# Zmynd8, Zinc finger, MYND-type containing 8, Mus musculus

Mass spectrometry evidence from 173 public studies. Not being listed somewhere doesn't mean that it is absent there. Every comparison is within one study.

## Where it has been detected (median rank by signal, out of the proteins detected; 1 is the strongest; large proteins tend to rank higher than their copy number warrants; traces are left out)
ML-1 cells  #700 of 7000 (1 study)
Th17 cells  #1000 of 6000 (1 study)
posterior presomitic mesoderm  #1200 of 7400 (1 study)
somites  #1400 of 7500 (1 study)
anterior presomitic mesoderm  #1400 of 7500 (1 study)
MH22a cells  #1400 of 6300 (1 study)
blood myeloid cells  #1500 of 6000 (1 study)
embryo  #1600 of 5700 (1 study)
B cells  #1700 of 6000 (3 studies, 730 to 2000)
blood progenitor cells  #2100 of 8300 (1 study)
spleen B cells  #1800 of 5900 (2 studies, 1700 to 1800)
KP-1 cells  #1400 of 3600 (1 study)
head  #1800 of 5800 (1 study)
CD4+ T cells  #2100 of 7100 (5 studies, 1500 to 3600)
Th2 cells  #2200 of 7200 (2 studies, 1700 to 2600)
spermatogonia  #1700 of 4600 (1 study)
retinal progenitor cells  #1800 of 4700 (1 study)
cortical neurons  #2200 of 6900 (3 studies, 1500 to 3200)
NSC-34 cells  #2200 of 6300 (1 study)
fibroblasts  #2300 of 6400 (2 studies, 2100 to 2500)
activated B cells  #2600 of 7800 (2 studies, 2400 to 2700)
gastruloids  #2100 of 5000 (1 study)
intestinal crypts  #1900 of 4100 (1 study)
hepatoma cells  #2700 of 8600 (1 study)
preMegE bone marrow progenitors  #1900 of 4200 (1 study)
microglia  #2400 of 6300 (3 studies, 1700 to 2500)
forebrain  #2700 of 7600 (1 study)
lymph node T cells  #2700 of 7000 (1 study)
CGR8 cells  #2500 of 6000 (1 study)
embryonic fibroblasts  #2700 of 6800 (7 studies, 2100 to 6000)
preCFU-E bone marrow progenitors  #2200 of 4400 (1 study)
glomeruli  #3300 of 9700 (1 study)
T cells  #2400 of 5100 (2 studies, 1900 to 2800)
kidney medullary cells  #2200 of 4200 (1 study)
neocortex  #2400 of 5100 (1 study)
pluripotent stem cells  #2800 of 7000 (1 study)
marginal zone B cells  #2400 of 4900 (1 study)
splenic marginal zone B cells  #2400 of 4900 (1 study)
peritoneal exudate cells  #2500 of 4700 (1 study)
spinal cord stem cell cultures  #2500 of 4900 (1 study)
peritoneal mast cells  #2500 of 4700 (1 study)
spleen  #3100 of 7500 (5 studies, 1400 to 4900)
KPK cells  #2200 of 3700 (1 study)
embryonic stem cells  #2600 of 5000 (10 studies, middle half 2400 to 3000)
hippocampal neurons  #3300 of 8000 (1 study)
femur  #2900 of 6200 (1 study)
N9 microglia  #3000 of 6300 (1 study)
naive CD8+ T cells  #2600 of 4700 (2 studies, 2500 to 2600)
lung fibroblasts  #3200 of 7100 (1 study)
cortical astrocytes  #3100 of 6500 (1 study)
CD8+ T cells  #3300 of 7100 (5 studies, 2000 to 3700)
pelvis  #3000 of 6100 (1 study)
LLC cells  #2900 of 5500 (1 study)
podocytes  #3400 of 7400 (1 study)
AML cells  #2900 of 5600 (1 study)
skin fibroblasts  #2900 of 5400 (1 study)
forearm bone  #3200 of 6400 (1 study)
astrocytes  #3200 of 6200 (1 study)
mIMCD-3 cells  #2700 of 4700 (1 study)
induced regulatory T cells  #2500 of 3800 (1 study)
cancer-associated fibroblasts  #3000 of 5500 (1 study)
primary neurons  #3900 of 9200 (1 study)
NIH-3T3 cells  #3400 of 6800 (1 study)
bone marrow monocytes  #2700 of 4100 (1 study)
bone marrow-derived macrophages  #3500 of 7100 (2 studies, 2200 to 4900)
B16 cells  #3100 of 5600 (1 study)
retina  #2800 of 4600 (2 studies, 2600 to 3100)
pancreatic epithelial cells  #3100 of 5400 (1 study)
mast cells  #3400 of 6600 (1 study)
Pfa1 cells  #2700 of 4100 (1 study)
intestinal epithelial cells  #3600 of 7300 (1 study)
liver  #3700 of 7400 (11 studies, middle half 3400 to 4700)
iKras PDAC cells  #3100 of 5100 (1 study)
hippocampus  #3600 of 6600 (6 studies, 2400 to 4500)
Hoxb8 progenitor cells  #3000 of 4800 (1 study)
glomerular endothelial cells  #2800 of 4000 (1 study)
cerebellum  #3600 of 6600 (3 studies, 3300 to 4000)
colon  #3800 of 7500 (1 study)
spinal cord neural stem cells  #3300 of 5400 (1 study)
Ba/F3 cells  #3400 of 5700 (1 study)
hematopoietic progenitor cells  #3600 of 6600 (1 study)
brain endothelial cells  #3600 of 6400 (2 studies, 3200 to 4000)
kidney  #4000 of 8100 (4 studies, 3000 to 4700)
IMG microglial cells  #4000 of 7700 (2 studies, 3800 to 4100)
cytotoxic T cells  #3700 of 6600 (3 studies, 3400 to 3800)
pancreatic cancer cells  #3800 of 7100 (1 study)
thymus  #4100 of 8000 (1 study)
heart  #3600 of 6000 (2 studies, 2400 to 4700)
brain  #4000 of 7100 (8 studies, middle half 3300 to 4300)
small intestine  #3400 of 5200 (1 study)
liver sinusoidal endothelial cells  #3800 of 6500 (1 study)
glomerulus  #4100 of 7400 (2 studies, 3900 to 4400)
hepatocytes  #4300 of 7700 (2 studies, 3400 to 5200)
neural progenitor cells  #3900 of 6300 (1 study)
MIN6 cells  #4500 of 8300 (1 study)
lung  #4600 of 7900 (5 studies, 2600 to 5100)
stomach  #4600 of 7700 (3 studies, 4500 to 5000)
bone marrow inflammatory monocytes  #4300 of 6700 (1 study)
large intestine  #4500 of 7300 (1 study)
BV-2 cells  #4800 of 8100 (1 study)
kidney glomerulus  #5000 of 8800 (1 study)
hypothalamus  #4300 of 6300 (1 study)
splenic red pulp macrophages  #4400 of 6400 (1 study)
thalamus  #5200 of 8800 (1 study)
intestine  #4900 of 7800 (2 studies, 4400 to 5400)
cerebral cortex  #4800 of 7000 (3 studies, 3000 to 4800)
testis  #4900 of 7200 (3 studies, 1200 to 5900)

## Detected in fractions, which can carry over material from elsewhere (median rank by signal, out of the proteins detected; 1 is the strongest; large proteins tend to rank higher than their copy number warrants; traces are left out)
forebrain excitatory neurons, nucleus  #130 of 2100 (1 study)
brain, pericentric heterochromatin  #310 of 2800 (1 study)
epiblast stem cells, chromatin  #460 of 4000 (1 study)
embryonic stem cells, nucleus  #410 of 3100 (1 study)
embryonic fibroblasts, chromatin gradient fraction 2  #410 of 1900 (1 study)
early differentiated embryonic stem cells, chromatin  #650 of 4200 (1 study)
liver, pericentric heterochromatin  #490 of 2100 (1 study)
brain, nucleus  #610 of 3100 (1 study)
embryonic stem cells, chromatin  #800 of 3700 (4 studies, 450 to 1300)
embryonic stem cells, nuclear extract  #990 of 3800 (1 study)
C2C12 cells, nucleus  #1500 of 5800 (1 study)
pluripotent stem cells, chromatin  #1500 of 5600 (1 study)

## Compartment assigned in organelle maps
nucleus, including nuclear pore complex  cortical neurons
nuclear pore complex/nuclear  primary neurons

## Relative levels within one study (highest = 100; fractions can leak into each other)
microglia 100, BV-2 cells 20, cultured microglia 9

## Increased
mouse embryonic fibroblasts and early iPSC colonies during reprogramming with Yamanaka factors | CYLD-deficient vs wild-type, day 3 of reprogramming | 1.6× (n=3)
mouse embryonic fibroblasts and early iPSC colonies during reprogramming with Yamanaka factors | CYLD-deficient vs wild-type, day 4 of reprogramming | 2× (n=3)
mouse embryonic stem cells (E14TG2a) differentiated towards epiblast-like cells | 48 h of epiblast-like cell induction vs untreated | 3× (n=4)
mouse embryonic stem cells (E14TG2a) differentiated towards epiblast-like cells | 72 h of epiblast-like cell induction vs untreated | 4.8× (n=4)
mouse E14Tg2a embryonic stem cells | serum/LIF steady state vs 2iL ground state | 1.9× (n=3)
mouse E14Tg2a embryonic stem cells | epiblast-like stem cells (72 h) vs 2iL ground state | 2.2× (n=3)
mouse E14Tg2a embryonic stem cells | 2iL to serum/LIF for 7 days vs 2iL | 2× (n=3)
mouse E14 embryonic stem cells | mTOR inhibitor (48 h) vs untreated | 1.6× (n=3)
epiblast-like cells differentiated for 48 h from mouse J1 embryonic stem cells vs naive mouse J1 embryonic stem cells cultured in 2i/LIF | epiblast-like cells (48 h differentiation) vs naive embryonic stem cells, both wild type | 2× (n=3)
mouse embryonic stem cell-derived gastruloids | 72 h vs 0 h | 1.8× (n=3)
mouse embryonic stem cell-derived gastruloids | 96 h vs 0 h | 1.6× (n=3)
mouse embryonic stem cell-derived gastruloids | 120 h vs 0 h | 2.2× (n=3)

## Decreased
primary B cells from mouse lymph nodes, activated in culture | LPS + IL-4 stimulation vs naive | 2.4× (n=3)
primary B cells from mouse lymph nodes | activated vs naive | 1.8× (n=3)
CD19+ B cells sorted from lymph nodes of adult C57BL/6 mice | LPS and IL-4 (24 h) vs naive | 1.5× (n=3)
B cells purified from lymph nodes of adult C57BL/6 mice | anti-CD40 (40 h) vs naive | 1.7× (n=3)
B cells purified from lymph nodes of adult C57BL/6 mice | anti-CD40 + IL-4 (40 h) vs naive | 1.6× (n=3)
B cells purified from lymph nodes of adult C57BL/6 mice | anti-IgM (40 h) vs naive | 2.4× (n=3)
B cells purified from lymph nodes of adult C57BL/6 mice | anti-IgM + anti-CD40 (40 h) vs naive | 2.5× (n=3); this study has 2 more such comparisons
brain of C57BL/6J mice | 4 weeks vs 1 week of age | 1.9× (n=9)
primary CD4+ T cells from mice transduced with an empty vector | CD3/CD28 activation for 48 h vs non-stimulated, empty vector | 1.6× (n=4)
neutrophils differentiated from mouse Hoxb8 cells for 4 days vs mouse Hoxb8 cell-derived progenitors, before differentiation | day 4 neutrophils vs day 0 progenitors, control cells | 1.9× (n=3)
kidney of C57BL/6J mice | 4 weeks vs 1 week of age | 2.4× (n=10)
Slc33a1 knockout KPK mouse lung cancer cells | Slc33a1 knockout with empty vector vs Slc33a1 cDNA add-back | 1.4× (n=3)
cultured primary mouse mast cells | IgE, IL-4 and IL-33 vs untreated | 1.6× (n=4)
pancreatic islets of female mice | beta-cell Vps41 knockout vs floxed control | 1.5× (n=3)
primary myoblasts isolated from mouse gastrocnemius muscle and expanded in culture | ERK inhibitor (24 h) vs DMSO | 3.2× (n=3)

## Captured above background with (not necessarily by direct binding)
anti-HA pull-downs from mouse B3 pre-B cells | HA-IKZF1 wild-type pull-down vs control cells pull-down | 16× (n=3)
anti-GR ChIP pull-downs from mouse embryonic fibroblasts | anti-GR pull-down vs IgG pull-down, in wild-type cells | quantified only in wild-type GR (n=3)
streptavidin pull-downs of EdU-labelled DNA-bound proteins from murine polyomavirus-infected C57 mouse embryonic fibroblasts | EdU pulse-chase (2 h) vs DMSO control with 2 h chase | 6.8× (n=5)
anti-GFP pull-downs from nuclear extracts of mouse E14 embryonic stem cells | Mta2-GFP pull-down vs untagged control pull-down | 240× (n=3, technical repeats)
anti-FLAG pull-downs from nuclear extracts of mouse E14 embryonic stem cells | Mta3-FLAG pull-down vs untagged control pull-down | 150× (n=3, technical repeats)
anti-FLAG pull-downs from nuclear extracts of mouse E14 embryonic stem cells | Mta3-FLAG pull-down vs untagged control pull-down, both after Mbd3 deletion | quantified only in Mta3 bait Mbd3 deleted (n=3, technical repeats)
streptavidin pull-downs of nuclear lysates from mouse embryonic stem cells expressing BASU-tagged constructs | CBX7 reader-BASU pull-down vs nuclear BASU alone | 2.9× (n=4)
streptavidin pull-downs of nuclear lysates from mouse embryonic stem cells expressing BASU-tagged constructs | MBD1 MBD reader-BASU pull-down vs nuclear BASU alone | 2× (n=4)
streptavidin pull-downs from mouse embryonic stem cells stably expressing BirA* fusion proteins | BirA*-LSD1 pull-down vs BirA*-NLS, before retinoic acid | 10× (n=4)
streptavidin pull-downs from mouse embryonic stem cells stably expressing BirA* fusion proteins | BirA*-LSD1 pull-down vs BirA*-NLS, retinoic acid for 24 h | 7.4× (n=4)
streptavidin pull-downs from mouse embryonic stem cells stably expressing BirA* fusion proteins | BirA*-LSD1 pull-down vs BirA*-NLS, retinoic acid for 66 h | 4.5× (n=4)
anti-GFP pull-downs from nuclear extracts of mouse embryonic stem cells carrying inducible emGFP-RBM15 | emGFP-RBM15 pull-down (doxycycline-induced) vs uninduced control pull-down | 8× (n=2)
streptavidin pull-downs from nuclear extracts of mouse embryonic stem cells | biotin-MBD2a pull-down vs control pull-down | quantified only in MBD2a bait (n=3)
anti-FLAG pull-downs from nuclear extract of mouse epiblast stem cells | MBD3-3xFLAG pull-down vs untagged control pull-down | quantified only in MBD3-FLAG (n=3)
anti-KLF5 and control IgG immunoprecipitations from mouse trophoblast stem cells | KLF5 antibody pull-down vs IgG control | quantified only in TSC KLF5 (n=3)

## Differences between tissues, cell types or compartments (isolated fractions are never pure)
FACS-sorted cells from mouse embryonic stem cell-derived gastruloids | BFP-positive vs reporter-negative cells | 1.9× lower (n=3)
FACS-sorted cells from mouse embryonic stem cell-derived gastruloids | RFP-positive vs reporter-negative cells | 1.5× lower (n=3)
Mus musculus | liver vs brain | 1.4× lower (n=2)
Mus musculus | pDC vs cDC2 | 1.5× lower (n=4)

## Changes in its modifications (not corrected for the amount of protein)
S400 phosphorylation (A2A482): 3T3-L1 adipocytes differentiated in culture from fibroblasts | BCNU and auranofin (2 h) vs untreated, both without insulin | 4.1× higher (n=4)
S400 phosphorylation (A2A482): 3T3-L1 adipocytes differentiated in culture from fibroblasts | insulin stimulation vs no insulin, both untreated | 4.1× higher (n=4)
S400 phosphorylation (Q3UH28): mouse Ba/F3 cells expressing FLT3-ITD with the insertion in the juxtamembrane domain | quizartinib (24 h) vs untreated | 4× lower (n=4)
S401 phosphorylation (A2A485): hippocampus of adult male C57BL/6N mice | pilocarpine-induced status epilepticus vs mock treatment, both 4 h after, diazepam given to both | 1.5× higher (n=4)
S407 phosphorylation (Q3UH28): mouse Ba/F3 pro-B cells expressing JAK2 V617F | Ybx1 shRNA knockdown vs non-targeting shRNA | 1.6× higher (n=4)
S419 phosphorylation (Q3UH28): mouse Ba/F3 pro-B cells expressing JAK2 V617F | Ybx1 shRNA knockdown vs non-targeting shRNA | 1.5× higher (n=4)
S421 phosphorylation (A2A484): Erk1-knockout, Erk2-null mouse embryonic stem cells expressing analogue-sensitive Erk2 Q103A and inducible cRAF-ErT2 | 4OHT induction of cRAF-ErT2 (2 h) vs non-induced, both with DMSO | 3× higher (n=3)
S421 phosphorylation (A2A484): Erk1-knockout, Erk2-null mouse embryonic stem cells expressing analogue-sensitive Erk2 Q103A and inducible cRAF-ErT2 | 1-NM-PP1 vs DMSO pretreatment, both with 4OHT induction | 3.6× lower (n=3)
S429 phosphorylation (A2A484): ULK1/ULK2 double knockout mouse embryonic fibroblasts | HBSS starvation (1 h) vs fed DMEM, in ULK1-re-expressing cells | 1.9× lower (n=5)
S429 phosphorylation (A2A484): Erk1-knockout, Erk2-null mouse embryonic stem cells expressing analogue-sensitive Erk2 Q103A and inducible cRAF-ErT2 | 4OHT induction of cRAF-ErT2 (2 h) vs non-induced, both with DMSO | 2.5× higher (n=3)
S429 phosphorylation (A2A484): Erk1-knockout, Erk2-null mouse embryonic stem cells expressing analogue-sensitive Erk2 Q103A and inducible cRAF-ErT2 | 1-NM-PP1 vs DMSO pretreatment, both with 4OHT induction | 2× lower (n=3)
S436 phosphorylation (A2A484): mouse embryonic stem cells (E14TG2a) differentiated towards epiblast-like cells | 72 h of epiblast-like cell induction vs untreated | 3.8× higher (n=4)
S440 phosphorylation (Q3UH28): mouse Ba/F3 cells expressing FLT3-ITD with the insertion in the tyrosine kinase domain | quizartinib (24 h) vs untreated | 4.9× higher (n=4)
S448 phosphorylation (A2A484): mouse embryonic stem cells (E14TG2a) differentiated towards epiblast-like cells | 72 h of epiblast-like cell induction vs untreated | 4.3× higher (n=4)
S450 phosphorylation (Q3UH28): mouse Ba/F3 pro-B cells expressing JAK2 | JAK2 V617F vs wild-type JAK2, both untreated | 6.2× lower (n=4)
S450 phosphorylation (Q3UH28): mouse Ba/F3 pro-B cells expressing JAK2 V617F | Ybx1 shRNA knockdown vs non-targeting shRNA | 2.1× lower (n=4)
S453 phosphorylation (Q3UH28): mouse Ba/F3 pro-B cells expressing JAK2 | JAK2 V617F vs wild-type JAK2, both untreated | quantified only in WT untreated (n=4)
S453 phosphorylation (Q3UH28): mouse Ba/F3 pro-B cells expressing JAK2 | EPO vs untreated, wild-type JAK2 | quantified only in WT untreated (n=4)
S461 phosphorylation (Q3UH28): mouse Ba/F3 pro-B cells expressing JAK2 | JAK2 V617F vs wild-type JAK2, both untreated | 2.1× lower (n=4)
S461 phosphorylation (Q3UH28): mouse Ba/F3 pro-B cells expressing JAK2 | EPO vs untreated, wild-type JAK2 | 2.6× lower (n=4)
S461 phosphorylation (Q3UH28): mouse Ba/F3 cells expressing FLT3-ITD with the insertion in the juxtamembrane domain | quizartinib (24 h) vs untreated | 1.8× higher (n=4)
S470 phosphorylation (Q3UH28): mouse Ba/F3 pro-B cells expressing JAK2 | ruxolitinib and EPO vs EPO alone, wild-type JAK2 | quantified only in WT RUX+EPO (n=4)
S479 phosphorylation (A2A484): mouse embryonic stem cells (E14TG2a) differentiated towards epiblast-like cells | 72 h of epiblast-like cell induction vs untreated | quantified only in 72 h (n=4)
S490 phosphorylation (A2A484): ULK1/ULK2 double knockout mouse embryonic fibroblasts | HBSS starvation (1 h) vs fed DMEM, in ULK1-re-expressing cells | 1.8× higher (n=5)
S490 phosphorylation (A2A484): mouse embryonic stem cells (E14TG2a) differentiated towards epiblast-like cells | 72 h of epiblast-like cell induction vs untreated | 16× higher (n=4)
S494 phosphorylation (A2A484): mouse embryonic stem cells (E14TG2a) differentiated towards epiblast-like cells | 72 h of epiblast-like cell induction vs untreated | 30× higher (n=4)
S524 phosphorylation (A2A482): 3T3-L1 adipocytes differentiated in culture from fibroblasts | BCNU and auranofin (2 h) vs untreated, both stimulated with insulin | 1.6× higher (n=4)
S524 phosphorylation (A2A482): 3T3-L1 adipocytes differentiated in culture from fibroblasts | insulin stimulation vs no insulin, both untreated | 2.4× higher (n=4)
S524 phosphorylation (Q3UH28): mouse Ba/F3 pro-B cells expressing JAK2 | ruxolitinib and EPO vs EPO alone, wild-type JAK2 | 1.9× lower (n=4)
S544 phosphorylation (A2A485): hippocampus of adult male C57BL/6N mice | pilocarpine-induced status epilepticus vs mock treatment, both 4 h after, diazepam given to both | 1.4× higher (n=4)
S553 phosphorylation (A2A484): mouse 3T3-L1 adipocytes differentiated in culture | insulin (100 nM, 10 min) vs no insulin, in control cells | 2.3× higher (n=6)
S553 phosphorylation (A2A484): mouse 3T3-L1 adipocytes differentiated in culture | insulin (100 nM, 10 min) vs no insulin, in dexamethasone-treated cells | 1.8× higher (n=4)
S553 phosphorylation (A2A484): mouse 3T3-L1 adipocytes differentiated in culture | insulin (100 nM, 10 min) vs no insulin, in MPQ-treated cells | 2.2× higher (n=4)
S553 phosphorylation (A2A484): mouse 3T3-L1 adipocytes differentiated in culture | insulin (100 nM, 10 min) vs no insulin, in antimycin A-treated cells | 1.7× higher (n=4); this study has 2 more such comparisons
S553 phosphorylation (A2A484): ULK1/ULK2 double knockout mouse embryonic fibroblasts | HBSS starvation (1 h) vs fed DMEM, in ULK1-re-expressing cells | 1.6× lower (n=5)
S553 phosphorylation (A2A484): mouse embryonic stem cells (E14TG2a) differentiated towards epiblast-like cells | 72 h of epiblast-like cell induction vs untreated | quantified only in 72 h (n=4)
S553 phosphorylation (A2A484): quiescent primary lung fibroblasts from mice, grown to confluence in culture | 32 °C vs 37 °C, both in 350 mOsm/l medium | 1.8× lower (n=2)
S627 phosphorylation (Q3UH28): mouse Ba/F3 cells expressing FLT3-ITD with the insertion in the juxtamembrane domain | quizartinib (24 h) vs untreated | 2.5× higher (n=4)
S645 phosphorylation (Q3UH28): mouse Ba/F3 pro-B cells expressing JAK2 | JAK2 V617F vs wild-type JAK2, both untreated | 5.6× lower (n=4)
S645 phosphorylation (Q3UH28): mouse Ba/F3 pro-B cells expressing JAK2 | EPO vs untreated, wild-type JAK2 | 4.8× lower (n=4)
S656 phosphorylation (A2A484): mouse embryonic stem cells (E14TG2a) differentiated towards epiblast-like cells | 72 h of epiblast-like cell induction vs untreated | quantified only in 72 h (n=4)
S658 phosphorylation (A2A484): mouse embryonic stem cells (E14TG2a) differentiated towards epiblast-like cells | 72 h of epiblast-like cell induction vs untreated | 25× higher (n=4)
S659 phosphorylation (Q3UH28): mouse Ba/F3 pro-B cells expressing JAK2 | JAK2 V617F vs wild-type JAK2, both untreated | quantified only in V617F untreated (n=4)
S674 phosphorylation (A2A484): mouse embryonic stem cells (E14TG2a) differentiated towards epiblast-like cells | 72 h of epiblast-like cell induction vs untreated | quantified only in 72 h (n=4)
S688 phosphorylation (A2A484): mouse embryonic stem cells (E14TG2a) differentiated towards epiblast-like cells | 72 h of epiblast-like cell induction vs untreated | quantified only in 72 h (n=4)
S713 phosphorylation (A2A484): mouse embryonic stem cells (E14TG2a) differentiated towards epiblast-like cells | 72 h of epiblast-like cell induction vs untreated | 7.8× higher (n=4)
S715 phosphorylation (A2A484): mouse embryonic stem cells (E14TG2a) differentiated towards epiblast-like cells | 72 h of epiblast-like cell induction vs untreated | 7.8× higher (n=4)
S734 phosphorylation (Q3UH28): mouse Ba/F3 pro-B cells expressing JAK2 V617F | MEK inhibitor vs DMSO | quantified only in MEK inhibitor (n=4)
S763 phosphorylation (A2A484): mouse embryonic stem cells (E14TG2a) differentiated towards epiblast-like cells | 72 h of epiblast-like cell induction vs untreated | quantified only in 72 h (n=4)
T409 phosphorylation (Q3UH28): mouse Ba/F3 pro-B cells expressing JAK2 V617F | Ybx1 shRNA knockdown vs non-targeting shRNA | 3.5× higher (n=4)
T417 phosphorylation (Q3UH28): mouse Ba/F3 pro-B cells expressing JAK2 | JAK2 V617F vs wild-type JAK2, both untreated | 1.5× higher (n=4)
T438 phosphorylation (A2A484): mouse embryonic stem cells (E14TG2a) differentiated towards epiblast-like cells | 72 h of epiblast-like cell induction vs untreated | 3.6× higher (n=4)
T667 phosphorylation (A2A484): mouse embryonic stem cells (E14TG2a) differentiated towards epiblast-like cells | 72 h of epiblast-like cell induction vs untreated | quantified only in 72 h (n=4)